Title: SNCG, Gamma-synuclein in Canis lupus

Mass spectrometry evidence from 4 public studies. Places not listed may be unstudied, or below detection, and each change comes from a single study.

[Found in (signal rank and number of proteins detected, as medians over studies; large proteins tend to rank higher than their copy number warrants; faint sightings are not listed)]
- SI-6 cells (Canis lupus familiaris with Influenza A virus)	#410 of 1300 (1 study)
- endothelial colony-forming cells	#1100 of 7200 (1 study)
- MDCK cells (Canis lupus familiaris with Influenza A virus)	#540 of 1300 (1 study)

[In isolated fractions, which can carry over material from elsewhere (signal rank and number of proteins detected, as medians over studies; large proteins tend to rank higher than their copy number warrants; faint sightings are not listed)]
- MDCK cells, extracellular vesicles	#180 of 780 (1 study)

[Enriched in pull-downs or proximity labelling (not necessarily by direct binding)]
- Pals1-APEX2-EGFP with H2O2 (0 min) vs no-peroxide control — streptavidin pull-downs of APEX2 proximity-labelled proteins from MDCK-II cells — quantified only in Pals1 0 min (n=3)